# Cell cycle progression protein 1 (Ccpg1) in Mus musculus

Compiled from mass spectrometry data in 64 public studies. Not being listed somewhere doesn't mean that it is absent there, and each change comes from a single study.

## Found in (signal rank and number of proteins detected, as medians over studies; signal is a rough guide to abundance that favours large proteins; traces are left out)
pulmonary artery smooth muscle cells; rank 1100 of 2200 (1 study)
pancreas; rank 2400 of 7400 (2 studies, 1800 to 3000)
diaphragm; rank 2600 of 6100 (1 study)
cardiomyocytes; rank 2600 of 5800 (2 studies, 2100 to 3100)
mast cells; rank 2800 of 6600 (1 study)
sperm; rank 2400 of 4200 (1 study)
pancreatic islets; rank 3200 of 7200 (4 studies, 2400 to 3600)
heart left ventricle; rank 2700 of 5100 (2 studies, 2500 to 2900)
gastrocnemius muscle; rank 2400 of 4000 (2 studies, 1800 to 3100)
Hoxb8-derived neutrophils; rank 2500 of 3900 (1 study)
bone marrow neutrophils; rank 2700 of 4200 (1 study)
MIN6 cells; rank 3900 of 8300 (1 study)
cortical neurons; rank 4000 of 8600 (1 study)
dorsal root ganglion; rank 4100 of 8800 (2 studies, 3800 to 4300)
soleus muscle; rank 3100 of 5000 (3 studies, 1400 to 3300)
E0771 cells; rank 3400 of 6000 (1 study)
heart; rank 3500 of 5900 (3 studies, 2400 to 4400)
thoracic aorta; rank 4100 of 7900 (1 study)
ML-1 cells; rank 3900 of 7100 (1 study)
MH22a cells; rank 3900 of 6300 (1 study)
Hepa 1-6 cells; rank 4300 of 7800 (1 study)
retina; rank 4200 of 7300 (1 study)
colon epithelium (Mus musculus with Citrobacter rodentium); rank 4100 of 6300 (1 study)
pelvis; rank 4100 of 6100 (1 study)
bone marrow-derived macrophages; rank 4600 of 7800 (1 study)
femur; rank 4200 of 6200 (1 study)
cerebral cortex; rank 4300 of 6300 (1 study)
skeletal muscle; rank 4300 of 6100 (2 studies, 2500 to 6000)
muscle stem cells; rank 4500 of 6900 (1 study)
brain endothelial cells; rank 4700 of 7200 (1 study)
kidney; rank 5400 of 9200 (2 studies, 4900 to 5800)
forearm bone; rank 4500 of 6400 (1 study)
ovary; rank 4900 of 7900 (1 study)
lung; rank 5400 of 8800 (2 studies, 5000 to 5900)
stomach; rank 5100 of 7700 (1 study)
embryonic fibroblasts; rank 5500 of 8300 (2 studies, 5100 to 5900)
brain; rank 6100 of 10000 (2 studies, 5800 to 6400)
fibroblasts; rank 5500 of 7900 (1 study)

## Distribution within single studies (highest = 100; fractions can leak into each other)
dorsal root ganglion 100, paw skin 31

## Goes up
wild-type C. rodentium-attached cells (6 dpi) vs uninfected [EpCAM+ colonic epithelial cells sorted from distal colon of C57BL/6 mice]: 1.7× (n=3)
CRM12 C. rodentium-attached cells (6 dpi) vs uninfected [EpCAM+ colonic epithelial cells sorted from distal colon of C57BL/6 mice]: 1.4× (n=3)
Lsd1 knockout vs wild type [mouse CCE embryonic stem cells]: 1.4× (n=4)
6-AN/Cys@ZIF-8 (24 h) vs untreated [mouse Hepa1-6 hepatoma cells]: 1.7× (n=4)
hepatocyte-specific HyD-LIR-Venus expression (Alb-Cre) vs HyD-LIR flox/flox control without Cre [livers of 5-week-old HyD-LIR flox/flox mice]: 4.4×
hepatocyte Tsc1 knockout with RagA GTP vs wild type [livers of adult female mice after 24 h fasting]: 1.5× (n=4)
hepatocyte-specific Atg7 knockout vs control [cytoplasmic fraction of livers from 3-month-old C57BL/6 mice]: 12×
hepatocyte Atg7 knockout with p62 S351A vs control [cytoplasmic fraction of livers from 3-month-old C57BL/6 mice]: 11×
hepatocyte Atg7 knockout with p62 T352A vs control [cytoplasmic fraction of livers from 3-month-old C57BL/6 mice]: 8.3×
osmotic stress (sucrose 450 mosm/L, 24 h) vs control medium, both Bpgm knockdown [mouse embryonic fibroblast (MEF) cells]: quantified only in siBPGM osmotic (n=5)
beta-cell Vps41 knockout vs floxed control [pancreatic islets of female mice]: 16× (n=3)
beta-cell Atg7 knockout vs littermate control [islets of Langerhans from young adult mice]: 3.3× (n=3)
round spermatids vs late diplotene spermatocytes [sorted male germ cells from mouse testis]: 1.8× (n=3)
early pachytene vs zygotene spermatocytes [sorted male germ cells from mouse testis]: 1.5× (n=3)

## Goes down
wild-type LSD1 rescue vs Lsd1 knockout [mouse CCE embryonic stem cells]: 1.3× (n=4)
COX10 knockout vs wild type [gastrocnemius muscle of adult male mice]: 2.2× (n=3)
liver-specific Lonp1 knockout vs wild type [liver of mice]: 2.4× (n=3)
cerulein-induced acute pancreatitis vs sham [pancreas of mice]: 1.8× (n=6)
24 h 2D culture of primary hepatocytes vs whole liver [primary hepatocytes isolated from liver of adult male C57BL/6NTac mice and 2D-cultured vs liver of adult male C57BL/6NTac mice]: quantified only in Liver (n=8)

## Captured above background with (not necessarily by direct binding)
TMEM192-3xHA anti-HA LysoIP vs untagged background, cells expressing human APOE4 [anti-HA lysosome immunoprecipitates from mouse Neuro-2a neuroblastoma cells]: 9.7× (n=3)

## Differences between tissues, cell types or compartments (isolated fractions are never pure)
dorsal spinal cord vs dorsal root ganglia [Mus musculus]: quantified only in DRG (n=6)

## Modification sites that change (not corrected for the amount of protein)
S187 and/or S189 phosphorylation (Q640L3): JAK2 V617F vs wild-type JAK2, both untreated [mouse Ba/F3 pro-B cells expressing JAK2]: quantified only in V617F untreated (n=4)
S189 phosphorylation (Q640L3): 4OHT induction of cRAF-ErT2 (2 h) vs non-induced, both with DMSO [Erk1-knockout, Erk2-null mouse embryonic stem cells expressing analogue-sensitive Erk2 Q103A and inducible cRAF-ErT2]: 2.2× lower (n=3)
S189 phosphorylation (Q640L3): long-acting glucagon analogue vs vehicle, chow diet [liver of mice]: 2.5× lower (n=4)
S189 phosphorylation (Q640L3): day 3 vs day 1 after plating, Erk1 R84S [mouse NIH3T3 cell clones stably expressing human Erk1]: 4.1× higher (n=3)
S191 phosphorylation (Q640L3): 4OHT induction of cRAF-ErT2 (2 h) vs non-induced, both with DMSO [Erk1-knockout, Erk2-null mouse embryonic stem cells expressing analogue-sensitive Erk2 Q103A and inducible cRAF-ErT2]: 1.9× lower (n=3)
S191 phosphorylation (Q640L3): 1-NM-PP1 vs DMSO pretreatment, both with 4OHT induction [Erk1-knockout, Erk2-null mouse embryonic stem cells expressing analogue-sensitive Erk2 Q103A and inducible cRAF-ErT2]: 1.7× higher (n=3)